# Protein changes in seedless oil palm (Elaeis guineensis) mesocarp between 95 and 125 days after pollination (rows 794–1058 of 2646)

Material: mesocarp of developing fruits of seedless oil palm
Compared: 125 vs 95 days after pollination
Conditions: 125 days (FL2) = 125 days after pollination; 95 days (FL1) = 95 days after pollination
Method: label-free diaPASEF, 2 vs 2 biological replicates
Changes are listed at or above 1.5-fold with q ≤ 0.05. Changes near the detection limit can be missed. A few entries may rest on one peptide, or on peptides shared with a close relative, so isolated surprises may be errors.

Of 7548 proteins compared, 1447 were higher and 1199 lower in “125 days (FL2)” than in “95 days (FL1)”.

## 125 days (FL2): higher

| id | protein name | factor | replicates agreeing |
| --- | --- | --- | --- |
| ncbi_105039912 | XP_010914535.1 protein transport protein SEC13 homolog B | 2.6x | 2/2 |
| ncbi_105058068 | XP_010939149.1 biotin carboxyl carrier protein of acetyl-CoA carboxylase, chloroplastic isoform X1 | 2.6x | 2/2 |
| ncbi_105045756 | XP_010922440.1 protein GPR107 | 2.6x | 2/2 |
| ncbi_105043960 | XP_010920011.1 protein AE7 isoform X1 | 2.6x | 2/2 |
| ncbi_105044125 | XP_010920221.1 LOW QUALITY PROTEIN: primary amine oxidase | 2.6x | 2/2 |
| ncbi_105054868 | XP_010934798.1 cleavage and polyadenylation specificity factor subunit 2 | 2.6x | 2/2 |
| ncbi_105054522 | XP_010934353.2 chorismate synthase 2, chloroplastic | 2.6x | 2/2 |
| ncbi_105039830 | XP_010914420.1 uncharacterized protein LOC105039830 | 2.6x | 2/2 |
| ncbi_105042958 | XP_010918637.1 4-coumarate--CoA ligase-like 1 | 2.6x | 2/2 |
| ncbi_105048127 | XP_010925636.1 peroxisome biogenesis protein 7 | 2.6x | 2/2 |
| ncbi_105037001 | XP_010911013.2 deubiquitinase OTUD6B | 2.6x | 2/2 |
| ncbi_105040911 | XP_010915962.1 sirohydrochlorin ferrochelatase, chloroplastic isoform X1 | 2.6x | 2/2 |
| ncbi_105036892 | XP_019703261.1 uncharacterized protein LOC105036892 isoform X1 | 2.5x | 2/2 |
| ncbi_105046819 | XP_010923851.2 LOW QUALITY PROTEIN: threonine synthase, chloroplastic-like | 2.5x | 2/2 |
| ncbi_105041851 | XP_010917203.1 UMP-CMP kinase 3 | 2.5x | 2/2 |
| ncbi_105044515 | XP_010920750.1 calcium-transporting ATPase 4, endoplasmic reticulum-type | 2.5x | 2/2 |
| ncbi_105055148 | XP_010935188.1 serine/arginine-rich splicing factor SR45a isoform X1 | 2.5x | 2/2 |
| ncbi_105057289 | XP_010938162.1 S-adenosylmethionine synthase | 2.5x | 2/2 |
| ncbi_105058993 | XP_010940406.1 protein ABCI7, chloroplastic | 2.5x | 2/2 |
| ncbi_105032462 | XP_010905218.2 F-box protein At1g55000 | 2.5x | 2/2 |
| ncbi_105053761 | XP_010933338.1 E3 ubiquitin-protein ligase UPL3 | 2.5x | 2/2 |
| ncbi_105033410 | XP_010906493.1 4-hydroxy-3-methylbut-2-en-1-yl diphosphate synthase (ferredoxin), chloroplastic | 2.5x | 2/2 |
| ncbi_105060548 | XP_010942619.1 switch-associated protein 70 | 2.5x | 2/2 |
| ncbi_105054864 | XP_010934791.1 uncharacterized protein LOC105054864 | 2.5x | 2/2 |
| ncbi_105034737 | XP_010908301.1 uncharacterized protein LOC105034737 | 2.5x | 2/2 |
| ncbi_105048496 | XP_010926115.1 ubiquitin-conjugating enzyme E2 variant 1D | 2.5x | 2/2 |
| ncbi_105037304 | XP_010911289.1 probable flavin-containing monooxygenase 1 | 2.5x | 2/2 |
| ncbi_105034762 | XP_010908336.1 guanosine nucleotide diphosphate dissociation inhibitor 1 | 2.5x | 2/2 |
| ncbi_105053151 | XP_029123230.1 myosin-binding protein 1 isoform X1 | 2.5x | 2/2 |
| ncbi_105059832 | XP_010941596.1 syntaxin-121 | 2.5x | 2/2 |
| ncbi_105049673 | XP_010927709.1 uncharacterized protein At3g27210 isoform X1 | 2.5x | 2/2 |
| ncbi_105035054 | XP_010908786.1 LOW QUALITY PROTEIN: carbamoyl-phosphate synthase large chain, chloroplastic | 2.5x | 2/2 |
| ncbi_105053480 | XP_010932966.1 ubiquitin carboxyl-terminal hydrolase 12 isoform X1 | 2.5x | 2/2 |
| ncbi_105038391 | XP_010912491.2 serine/threonine-protein kinase SAPK7 | 2.5x | 2/2 |
| ncbi_105047185 | XP_010924300.1 pterin-4-alpha-carbinolamine dehydratase 2, mitochondrial isoform X1 | 2.5x | 2/2 |
| ncbi_105058100 | XP_010939194.1 protein SPIRAL1-like 3 | 2.5x | 2/2 |
| ncbi_105041328 | XP_010916556.1 eukaryotic peptide chain release factor subunit 1-3 | 2.5x | 2/2 |
| ncbi_105044813 | XP_010921134.1 expansin-A2 | 2.5x | 2/2 |
| ncbi_105045240 | XP_019706389.1 DNA polymerase zeta catalytic subunit isoform X1 | 2.5x | 2/2 |
| ncbi_105046325 | XP_010923186.1 7-deoxyloganetic acid glucosyltransferase | 2.5x | 2/2 |
| ncbi_105045703 | XP_010922371.1 UDP-glucuronic acid decarboxylase 6 | 2.5x | 2/2 |
| ncbi_105038529 | XP_010912667.1 cleft lip and palate transmembrane protein 1 homolog | 2.5x | 2/2 |
| ncbi_105031982 | XP_010904595.1 eukaryotic peptide chain release factor subunit 1-3 | 2.5x | 2/2 |
| ncbi_105052123 | XP_010931135.1 uncharacterized protein LOC105052123 | 2.5x | 2/2 |
| ncbi_105042585 | XP_010918173.1 prolyl endopeptidase | 2.4x | 2/2 |
| ncbi_105049779 | XP_029121851.1 uncharacterized protein LOC105049779 isoform X1 | 2.4x | 2/2 |
| ncbi_105039049 | XP_019702627.1 PX domain-containing protein EREL1 isoform X1 | 2.4x | 2/2 |
| ncbi_105048485 | XP_010926098.2 alpha,alpha-trehalose-phosphate synthase | 2.4x | 2/2 |
| ncbi_105048283 | XP_010925848.1 rhomboid-like protein 11, chloroplastic isoform X1 | 2.4x | 2/2 |
| ncbi_105059954 | XP_010941799.1 uncharacterized protein LOC105059954 isoform X1 | 2.4x | 2/2 |
| ncbi_105042650 | XP_010918236.1 protein GRIP | 2.4x | 2/2 |
| ncbi_105045989 | XP_010922755.1 protein FATTY ACID EXPORT 3, chloroplastic | 2.4x | 2/2 |
| ncbi_105048037 | XP_019707298.1 crocetin glucosyltransferase, chloroplastic, partial | 2.4x | 2/2 |
| ncbi_105045330 | XP_010921872.1 eukaryotic peptide chain release factor subunit 1-3 | 2.4x | 2/2 |
| ncbi_105050475 | XP_010928813.1 probable plastid-lipid-associated protein 13, chloroplastic | 2.4x | 2/2 |
| ncbi_105049442 | XP_010927382.1 actin-2 | 2.4x | 2/2 |
| ncbi_105055634 | XP_010935833.1 vacuolar protein-sorting-associated protein 37 homolog 1 | 2.4x | 2/2 |
| ncbi_105044874 | XP_010921231.1 reticulon-like protein B1 isoform X1 | 2.4x | 2/2 |
| ncbi_105048107 | XP_010925610.2 aspartate aminotransferase, mitochondrial | 2.4x | 2/2 |
| ncbi_105052623 | XP_010931793.1 protein ALWAYS EARLY 2 isoform X1 | 2.4x | 2/2 |
| ncbi_105055425 | XP_010935532.1 probable acyl-activating enzyme 5, peroxisomal isoform X1 | 2.4x | 2/2 |
| ncbi_105056381 | XP_010936858.1 LOW QUALITY PROTEIN: putative 3,4-dihydroxy-2-butanone kinase | 2.4x | 2/2 |
| ncbi_105040431 | XP_010915247.1 transmembrane 9 superfamily member 7 | 2.4x | 2/2 |
| ncbi_105032196 | XP_010904876.1 persulfide dioxygenase ETHE1 homolog, mitochondrial isoform X1 | 2.4x | 2/2 |
| ncbi_105042768 | XP_010918389.1 osmotin-like protein | 2.4x | 2/2 |
| ncbi_105049208 | XP_010927081.1 myosin-9 | 2.4x | 2/2 |
| ncbi_105032393 | XP_019701840.1 selenium-binding protein 1 isoform X1 | 2.4x | 2/2 |
| ncbi_105054906 | NP_001306842.1 catalase isozyme 2 | 2.4x | 2/2 |
| ncbi_105033507 | XP_019702229.1 pentatricopeptide repeat-containing protein ELI1, chloroplastic isoform X1 | 2.4x | 2/2 |
| ncbi_105057933 | XP_010938957.1 calcium-transporting ATPase 10, plasma membrane-type | 2.4x | 2/2 |
| ncbi_105054846 | XP_010934764.1 tubulin beta chain | 2.4x | 2/2 |
| ncbi_105037460 | XP_029117720.1 calcium-dependent protein kinase 4 isoform X3 | 2.4x | 2/2 |
| ncbi_109504895 | XP_019701785.1 uncharacterized protein LOC109504895 | 2.4x | 2/2 |
| ncbi_105035493 | XP_010909363.1 glutamine synthetase nodule isozyme | 2.4x | 2/2 |
| ncbi_105051734 | XP_010930621.1 tRNA (guanine(10)-N2)-methyltransferase homolog | 2.4x | 2/2 |
| ncbi_105034593 | XP_010908105.1 tubulin beta-2 chain | 2.4x | 2/2 |
| ncbi_105042108 | XP_010917510.1 dihydropyrimidine dehydrogenase (NADP(+)), chloroplastic | 2.4x | 2/2 |
| ncbi_105032916 | XP_010905802.1 probable methyltransferase PMT3 | 2.4x | 2/2 |
| ncbi_105049778 | XP_010927827.1 LOW QUALITY PROTEIN: adenylate kinase, chloroplastic | 2.4x | 2/2 |
| ncbi_105055622 | XP_010935816.1 acyl-CoA-binding domain-containing protein 4 | 2.4x | 2/2 |
| ncbi_105033352 | XP_019702175.1 cysteine proteinase inhibitor 12 | 2.4x | 2/2 |
| ncbi_105057980 | XP_010939037.1 geranylgeranyl pyrophosphate synthase, chloroplastic/chromoplastic | 2.3x | 2/2 |
| ncbi_105042399 | XP_019704893.1 ubiquitin carboxyl-terminal hydrolase 12 isoform X1 | 2.3x | 2/2 |
| ncbi_105032035 | XP_010904706.1 transmembrane 9 superfamily member 7 isoform X1 | 2.3x | 2/2 |
| ncbi_105039277 | XP_010913679.1 plasma membrane ATPase | 2.3x | 2/2 |
| ncbi_114914306 | XP_029121130.1 RWD domain-containing protein 1-like isoform X1 | 2.3x | 2/2 |
| ncbi_105049046 | XP_010926884.1 tubulin beta chain | 2.3x | 2/2 |
| ncbi_105043505 | XP_010919377.1 SH3 domain-containing protein 2 isoform X1 | 2.3x | 2/2 |
| ncbi_105054002 | XP_010933671.1 asparagine--tRNA ligase, chloroplastic/mitochondrial | 2.3x | 2/2 |
| ncbi_105040841 | XP_010915858.1 cyclin-dependent kinase F-1 | 2.3x | 2/2 |
| ncbi_105048426 | XP_010926057.1 aldehyde dehydrogenase family 2 member C4 | 2.3x | 2/2 |
| ncbi_105054395 | XP_029123560.1 carbon catabolite repressor protein 4 homolog 1 isoform X1 | 2.3x | 2/2 |
| ncbi_105058098 | XP_010939192.1 uncharacterized protein LOC105058098 | 2.3x | 2/2 |
| ncbi_105050999 | XP_010929546.1 acetyl-coenzyme A synthetase, chloroplastic/glyoxysomal isoform X1 | 2.3x | 2/2 |
| ncbi_105057016 | XP_010937744.1 calcium-transporting ATPase 4, endoplasmic reticulum-type | 2.3x | 2/2 |
| ncbi_105048551 | XP_010926197.1 aspartic proteinase oryzasin-1 isoform X1 | 2.3x | 2/2 |
| ncbi_105047086 | XP_010924183.1 LOW QUALITY PROTEIN: uncharacterized protein LOC105047086 | 2.3x | 2/2 |
| ncbi_105048836 | XP_010926602.1 uncharacterized protein LOC105048836 isoform X1 | 2.3x | 2/2 |
| ncbi_105047556 | XP_010924826.1 COP1-interactive protein 1 | 2.3x | 2/2 |
| ncbi_105035203 | XP_010908964.1 3beta-hydroxysteroid-dehydrogenase/decarboxylase isoform X1 | 2.3x | 2/2 |
| ncbi_105059163 | XP_010940688.2 haloacid dehalogenase-like hydrolase domain-containing protein At2g33255 | 2.3x | 2/2 |
| ncbi_105050624 | XP_010929014.1 sufE-like protein 1, chloroplastic/mitochondrial | 2.3x | 2/2 |
| ncbi_105054062 | XP_010933758.1 SH3 domain-containing protein 2 | 2.3x | 2/2 |
| ncbi_105047922 | XP_010925360.1 mitochondrial outer membrane protein porin 1 | 2.3x | 2/2 |
| ncbi_105055601 | XP_010935774.1 G-type lectin S-receptor-like serine/threonine-protein kinase SD2-2 | 2.3x | 2/2 |
| ncbi_105048474 | XP_010926082.1 fructose-bisphosphate aldolase 1, chloroplastic | 2.3x | 2/2 |
| ncbi_105038110 | XP_010912106.1 probable prolyl 4-hydroxylase 4 | 2.3x | 2/2 |
| ncbi_105046462 | XP_010923361.1 tubulin alpha-3 chain | 2.3x | 2/2 |
| ncbi_105042860 | XP_010918506.1 probable galacturonosyltransferase-like 3 | 2.3x | 2/2 |
| ncbi_105043104 | XP_010918827.1 rubisco accumulation factor 1, chloroplastic | 2.3x | 2/2 |
| ncbi_105060214 | XP_010942124.1 uncharacterized protein LOC105060214 | 2.3x | 2/2 |
| ncbi_105041928 | XP_010917299.1 14-3-3-like protein | 2.3x | 2/2 |
| ncbi_105048511 | XP_010926163.1 aldehyde dehydrogenase family 2 member C4 | 2.3x | 2/2 |
| ncbi_105056367 | XP_010936839.1 non-functional NADPH-dependent codeinone reductase 2 | 2.3x | 2/2 |
| ncbi_105038573 | XP_010912722.1 22.0 kDa class IV heat shock protein | 2.3x | 2/2 |
| ncbi_105050088 | XP_010928258.1 homeobox protein knotted-1-like 13 isoform X1 | 2.3x | 2/2 |
| ncbi_105038672 | XP_010912851.1 LOW QUALITY PROTEIN: 3-oxoacyl-[acyl-carrier-protein] reductase 4-like | 2.3x | 2/2 |
| ncbi_105039197 | XP_010913574.1 U4/U6 small nuclear ribonucleoprotein Prp31 homolog | 2.3x | 2/2 |
| ncbi_105047293 | XP_010924464.1 ATP-dependent 6-phosphofructokinase 3 | 2.3x | 2/2 |
| ncbi_105058934 | XP_010940323.1 1,4-alpha-glucan-branching enzyme 1, chloroplastic/amyloplastic isoform X1 | 2.3x | 2/2 |
| ncbi_105032768 | XP_010905633.1 caffeoylshikimate esterase | 2.3x | 2/2 |

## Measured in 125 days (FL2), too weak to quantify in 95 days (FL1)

| id | name | replicates detected |
| --- | --- | --- |
| ncbi_105033631 | XP_010906809.3 probable low-specificity L-threonine aldolase 1 isoform X1 | 2/2 |
| ncbi_105052204 | XP_010931242.1 uncharacterized protein C24B11.05 | 2/2 |
| ncbi_105056340 | XP_010936807.1 mitogen-activated protein kinase 9 isoform X1 | 2/2 |
| ncbi_105059126 | XP_010940645.1 protein LUTEIN DEFICIENT 5, chloroplastic | 2/2 |
| ncbi_105043423 | XP_010919264.1 E3 ubiquitin-protein ligase At1g12760 isoform X2 | 2/2 |
| ncbi_105058756 | XP_010940094.1 ADP-glucose phosphorylase | 2/2 |
| ncbi_105055912 | XP_010936238.1 malate dehydrogenase, glyoxysomal isoform X1 | 2/2 |
| ncbi_105044648 | XP_010920918.1 probable beta-1,4-xylosyltransferase IRX9 isoform X1 | 2/2 |
| ncbi_105042446 | XP_010917967.1 target of rapamycin complex subunit LST8 isoform X1 | 2/2 |
| ncbi_105045343 | XP_010921890.2 glucan endo-1,3-beta-glucosidase-like | 2/2 |
| ncbi_105056618 | XP_010937178.1 O-fucosyltransferase 31 | 2/2 |
| ncbi_105048519 | XP_010926144.1 serine/threonine-protein kinase prpf4B | 2/2 |
| ncbi_105042454 | XP_010917980.1 filament-like plant protein 4 | 2/2 |
| ncbi_105038758 | XP_010912944.1 dolichol-phosphate mannosyltransferase subunit 1 | 2/2 |
| ncbi_105040425 | XP_010915239.1 thioredoxin-like 2, chloroplastic | 2/2 |
| ncbi_105053095 | XP_010932418.1 uncharacterized protein LOC105053095 isoform X1 | 2/2 |
| ncbi_105040977 | XP_010916049.1 D-aminoacyl-tRNA deacylase | 2/2 |
| ncbi_105041935 | XP_010917312.1 small heat shock protein, chloroplastic | 2/2 |
| ncbi_105053580 | XP_010933097.1 bet1-like SNARE 1-1 | 2/2 |
| ncbi_105060461 | XP_010942481.2 DUF21 domain-containing protein At4g14240 | 2/2 |
| ncbi_105060242 | XP_010942156.1 trafficking protein particle complex II-specific subunit 120 homolog | 2/2 |
| ncbi_105060774 | XP_010942916.1 ATP-dependent 6-phosphofructokinase 2 | 2/2 |
| ncbi_105035879 | XP_019703032.1 cytochrome P450 71A1-like | 2/2 |

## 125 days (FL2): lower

| gene or accession | name | factor | replicates agreeing |
| --- | --- | --- | --- |
| ncbi_105048125 | XP_010925634.1 peptide-N4-(N-acetyl-beta-glucosaminyl)asparagine amidase A | 2.7x | 2/2 |
| ncbi_105041803 | XP_010917132.1 GBF-interacting protein 1-like isoform X1 | 2.7x | 2/2 |
| ncbi_105037980 | XP_010911928.1 36.4 kDa proline-rich protein | 2.7x | 2/2 |
| ncbi_105055627 | XP_010935824.1 uncharacterized protein LOC105055627 | 2.6x | 2/2 |
| ncbi_105054654 | XP_010934529.1 uncharacterized protein LOC105054654 | 2.6x | 2/2 |
| ncbi_105052915 | XP_010932205.1 oryzain alpha chain | 2.6x | 2/2 |
| ncbi_105048499 | XP_010926117.1 21 kDa protein | 2.6x | 2/2 |
| ncbi_105049942 | XP_010928051.1 calcineurin B-like protein 3 isoform X1 | 2.6x | 2/2 |
| ncbi_105032359 | XP_010905100.1 heavy metal-associated isoprenylated plant protein 39 | 2.6x | 2/2 |
| ncbi_105053778 | XP_010933361.1 probable aquaporin PIP2-6 | 2.6x | 2/2 |
| ncbi_105059193 | XP_010940732.1 transcriptional corepressor LEUNIG_HOMOLOG isoform X1 | 2.6x | 2/2 |
| ncbi_105040195 | XP_010914922.1 early nodulin-93 | 2.6x | 2/2 |
| ncbi_105044621 | XP_010920877.1 protein transport protein Sec61 subunit beta | 2.6x | 2/2 |
| ncbi_105044384 | XP_029120222.1 uncharacterized protein LOC105044384 | 2.6x | 2/2 |
| ncbi_105046023 | XP_010922801.1 uncharacterized protein LOC105046023 | 2.6x | 2/2 |
| ncbi_105054017 | XP_010933688.1 14 kDa proline-rich protein DC2.15-like | 2.6x | 2/2 |
| ncbi_105055464 | XP_010935582.1 uncharacterized protein LOC105055464 | 2.6x | 2/2 |
| ncbi_105043541 | XP_010919420.2 probable inactive leucine-rich repeat receptor kinase XIAO | 2.6x | 2/2 |
| ncbi_105051386 | XP_010930109.1 lipoxygenase 6, chloroplastic isoform X1 | 2.6x | 2/2 |
| ncbi_105040368 | XP_010915158.1 histone deacetylase 1 | 2.6x | 2/2 |
| ncbi_105056693 | XP_010937293.1 20 kDa chaperonin, chloroplastic | 2.6x | 2/2 |
| ncbi_105056588 | XP_010937141.2 beta-galactosidase 8 | 2.6x | 2/2 |
| ncbi_105050969 | XP_010929504.1 uncharacterized protein LOC105050969 | 2.6x | 2/2 |
| ncbi_105045174 | XP_010921648.1 pectinesterase-like | 2.6x | 2/2 |
| ncbi_105058198 | XP_010939357.1 probable zinc metallopeptidase EGY3, chloroplastic | 2.6x | 2/2 |
| ncbi_105042421 | XP_010917924.1 protein WVD2-like 4 | 2.6x | 2/2 |
| ncbi_105060184 | XP_010942096.1 cinnamoyl-CoA reductase 1 | 2.6x | 2/2 |
| ncbi_105060829 | XP_029116469.1 pectin acetylesterase 8 isoform X1 | 2.6x | 2/2 |
| ncbi_105040025 | XP_010914702.1 ubiquitin-40S ribosomal protein S27a isoform X1 | 2.6x | 2/2 |
| ncbi_105055094 | XP_010935109.1 1-Cys peroxiredoxin | 2.6x | 2/2 |
| ncbi_105046896 | XP_010923943.1 protein translation factor SUI1 homolog | 2.6x | 2/2 |
| ncbi_109505421 | XP_019703464.1 uncharacterized protein LOC109505421 | 2.6x | 2/2 |
| ncbi_105048719 | XP_010926441.1 partner of Y14 and mago | 2.6x | 2/2 |
| ncbi_105042231 | XP_010917653.1 early nodulin-93 isoform X1 | 2.6x | 2/2 |
| ncbi_105043905 | XP_010919932.1 uncharacterized protein LOC105043905 | 2.6x | 2/2 |
| ncbi_105034681 | XP_010908221.1 peroxidase 1 | 2.6x | 2/2 |
| ncbi_105054024 | XP_010933699.1 adenine phosphoribosyltransferase 3 | 2.6x | 2/2 |
| ncbi_105055039 | XP_019709780.1 LOW QUALITY PROTEIN: probable linoleate 9S-lipoxygenase 5 | 2.5x | 2/2 |
| ncbi_105060158 | XP_010942068.1 uncharacterized protein LOC105060158 isoform X1 | 2.5x | 2/2 |
| ncbi_105057620 | XP_010938575.1 reactive oxygen species modulator 1 | 2.5x | 2/2 |
| ncbi_105060907 | XP_010943073.1 bZIP transcription factor 46 isoform X1 | 2.5x | 2/2 |
| ncbi_105058197 | XP_010939356.1 protein Asterix | 2.5x | 2/2 |
| ncbi_105032364 | XP_010905108.1 probable ascorbate-specific transmembrane electron transporter 1 | 2.5x | 2/2 |
| ncbi_105049038 | XP_010926874.1 40S ribosomal protein S25 | 2.5x | 2/2 |
| ncbi_105036013 | XP_029118866.1 protein COP1 SUPPRESSOR 2 | 2.5x | 2/2 |
| ncbi_105058336 | XP_010939526.1 AP2-like ethylene-responsive transcription factor PLT2 | 2.5x | 2/2 |
| ncbi_105055760 | XP_010936034.1 uncharacterized protein LOC105055760 | 2.5x | 2/2 |
| ncbi_105053525 | XP_010933034.1 pectin acetylesterase 7 | 2.5x | 2/2 |
| ncbi_105061360 | XP_010943679.1 mitochondrial import receptor subunit TOM40-1 | 2.5x | 2/2 |
| ncbi_105045809 | XP_010922513.2 uncharacterized protein LOC105045809 | 2.5x | 2/2 |
| ncbi_105036275 | XP_010910340.1 uncharacterized protein LOC105036275 | 2.5x | 2/2 |
| ncbi_105056980 | XP_019710355.1 histone H2B | 2.5x | 2/2 |
| ncbi_105057850 | XP_010938857.1 histone H2AX | 2.5x | 2/2 |
| ncbi_105042087 | XP_010917483.1 LOW QUALITY PROTEIN: subtilisin-like protease SBT1.4 | 2.5x | 2/2 |
| ncbi_105052361 | XP_010931445.1 uncharacterized protein LOC105052361 isoform X1 | 2.5x | 2/2 |
| ncbi_105038287 | XP_029118373.1 uncharacterized protein LOC105038287 isoform X1 | 2.5x | 2/2 |
| ncbi_105045674 | XP_010922339.1 fasciclin-like arabinogalactan protein 4 | 2.5x | 2/2 |
| ncbi_105033536 | XP_029117189.1 putative ankyrin repeat protein RF_0381 isoform X1 | 2.5x | 2/2 |
| ncbi_105054480 | XP_010934306.1 60S ribosomal protein L14-2 isoform X1 | 2.5x | 2/2 |
| ncbi_105041623 | XP_010916890.1 uncharacterized protein LOC105041623 | 2.5x | 2/2 |
| ncbi_105060587 | XP_010942665.1 bystin | 2.5x | 2/2 |
| ncbi_105060397 | XP_010942380.1 serine carboxypeptidase-like 45 | 2.5x | 2/2 |
| ncbi_105058903 | XP_010940274.1 probable adenylate kinase 1, chloroplastic | 2.5x | 2/2 |
| ncbi_105045793 | XP_010922498.1 L-ascorbate peroxidase, cytosolic | 2.5x | 2/2 |
| ncbi_105038913 | XP_010913135.1 60S ribosomal protein L31 | 2.5x | 2/2 |
| ncbi_105033948 | XP_010907235.1 40S ribosomal protein S8 | 2.5x | 2/2 |
| ncbi_105040106 | XP_029118850.1 probable polygalacturonase isoform X1 | 2.5x | 2/2 |
| ncbi_105032845 | XP_010905725.1 histone H2A | 2.5x | 2/2 |
| ncbi_105046267 | XP_010923110.1 uncharacterized acetyltransferase At3g50280 | 2.5x | 2/2 |
| ncbi_105048332 | XP_010925925.1 60S ribosomal protein L27-3 | 2.5x | 2/2 |
| ncbi_105057295 | XP_019710497.1 ubiquitin-40S ribosomal protein S27a | 2.5x | 2/2 |
| ncbi_105048982 | XP_019707167.1 transcription factor TCP20 isoform X1 | 2.5x | 2/2 |
| ncbi_105040036 | XP_010914719.1 peroxidase 5 | 2.5x | 2/2 |
| ncbi_105039566 | XP_010914059.1 tetraspanin-8 | 2.5x | 2/2 |
| ncbi_105039260 | XP_010913651.1 uncharacterized protein LOC105039260 | 2.5x | 2/2 |
| ncbi_105040115 | XP_010914799.1 enolase-phosphatase E1 | 2.5x | 2/2 |
| ncbi_105047362 | XP_010924575.1 malonate--CoA ligase isoform X1 | 2.5x | 2/2 |
| ncbi_105038598 | XP_019704194.1 2-alkenal reductase (NADP(+)-dependent) | 2.5x | 2/2 |
| ncbi_105054633 | XP_010934499.1 heavy metal-associated isoprenylated plant protein 39 | 2.5x | 2/2 |
| ncbi_105034492 | XP_010907984.1 methyl-CpG-binding domain-containing protein 11 isoform X1 | 2.5x | 2/2 |
| ncbi_105060511 | XP_010942550.1 calcineurin B-like protein 3 isoform X1 | 2.4x | 2/2 |
| ncbi_105045712 | XP_010922381.1 histone H2B.11 | 2.4x | 2/2 |
| ncbi_105043311 | XP_019705755.2 probable polygalacturonase | 2.4x | 2/2 |
| ncbi_105057551 | XP_029124043.1 universal stress protein PHOS34 | 2.4x | 2/2 |
| ncbi_105048622 | XP_029121480.1 copper-transporting ATPase PAA1, chloroplastic isoform X1 | 2.4x | 2/2 |
| ncbi_105037477 | XP_010911436.1 binding partner of ACD11 1 | 2.4x | 2/2 |
| ncbi_105034997 | XP_010908676.1 alpha-humulene synthase isoform X1 | 2.4x | 2/2 |
| ncbi_105045483 | XP_010922080.1 phosphatidylinositol 3,4,5-trisphosphate 3-phosphatase and protein-tyrosine-phosphatase PTEN2A | 2.4x | 2/2 |
| ncbi_105060935 | XP_010943127.1 tuliposide A-converting enzyme 2, chloroplastic-like | 2.4x | 2/2 |
| ncbi_105035499 | XP_010909375.2 probable adenylate kinase 6, chloroplastic isoform X2 | 2.4x | 2/2 |
| ncbi_105046130 | XP_010922949.1 60S ribosomal protein L30 | 2.4x | 2/2 |
| ncbi_105043079 | XP_010918806.1 probable inorganic phosphate transporter 1-8 | 2.4x | 2/2 |
| ncbi_105054276 | XP_010934070.2 LOW QUALITY PROTEIN: ribosome-binding factor PSRP1, chloroplastic | 2.4x | 2/2 |
| ncbi_105038194 | XP_010912217.1 AT-hook motif nuclear-localized protein 10 | 2.4x | 2/2 |
| ncbi_105034695 | XP_010908244.1 probable WRKY transcription factor 4 isoform X1 | 2.4x | 2/2 |
| ncbi_105044288 | XP_010920410.1 23 kDa jasmonate-induced protein | 2.4x | 2/2 |
| ncbi_105053977 | XP_010933639.1 protein FLOURY ENDOSPERM 6, chloroplastic | 2.4x | 2/2 |
| ncbi_105045363 | XP_010921920.1 protein EARLY RESPONSIVE TO DEHYDRATION 15 | 2.4x | 2/2 |
| ncbi_105058650 | XP_010939939.1 uncharacterized protein LOC105058650 | 2.4x | 2/2 |
| ncbi_105047715 | XP_019706621.1 protein arginine methyltransferase NDUFAF7, mitochondrial isoform X1 | 2.4x | 2/2 |
| ncbi_105043065 | XP_010918781.1 uncharacterized protein LOC105043065 | 2.4x | 2/2 |
| ncbi_114912590 | XP_010931125.1 uncharacterized protein LOC114912590 | 2.4x | 2/2 |
| ncbi_105038494 | XP_010912616.1 thioredoxin M-type, chloroplastic | 2.4x | 2/2 |
| ncbi_105043250 | XP_010919026.1 peroxidase 5 | 2.4x | 2/2 |
| ncbi_105060362 | XP_010942333.1 40S ribosomal protein S27-2 | 2.4x | 2/2 |
| ncbi_105037303 | XP_010911288.1 uncharacterized protein LOC105037303 | 2.4x | 2/2 |
| ncbi_105047509 | XP_010924753.1 BURP domain-containing protein 3 | 2.4x | 2/2 |
| ncbi_105052443 | XP_010931548.1 cysteine proteinase inhibitor 12 | 2.4x | 2/2 |
| ncbi_105038509 | XP_029118405.1 multiple organellar RNA editing factor 1, mitochondrial isoform X1 | 2.4x | 2/2 |
| ncbi_105040587 | XP_010915478.1 60S ribosomal protein L11 | 2.4x | 2/2 |
| ncbi_105033080 | XP_010906036.1 histone H1 | 2.4x | 2/2 |
| ncbi_105060481 | XP_010942504.1 ADP-ribosylation factor GTPase-activating protein AGD12 | 2.4x | 2/2 |
| ncbi_105039169 | XP_010913510.1 LOW QUALITY PROTEIN: nucleobase-ascorbate transporter 6 | 2.4x | 2/2 |
| ncbi_105056055 | XP_010936418.1 titin | 2.4x | 2/2 |
| ncbi_105058487 | XP_010939739.1 protein CURVATURE THYLAKOID 1D, chloroplastic | 2.4x | 2/2 |
| ncbi_105045329 | XP_010921868.1 anion exchange protein 3 isoform X1 | 2.4x | 2/2 |
| ncbi_105040958 | XP_010916028.1 uncharacterized protein LOC105040958 | 2.4x | 2/2 |
| ncbi_105048920 | XP_010926710.1 LOW QUALITY PROTEIN: 60S ribosomal protein L17 | 2.3x | 2/2 |
| ncbi_105034317 | XP_010907723.1 GRF-interacting factor 1 isoform X1 | 2.3x | 2/2 |
| ncbi_12079413 | YP_006073127.1 ribosomal protein L20 | 2.3x | 2/2 |
| ncbi_105056081 | XP_010936457.1 protein SPIRAL1-like 3 | 2.3x | 2/2 |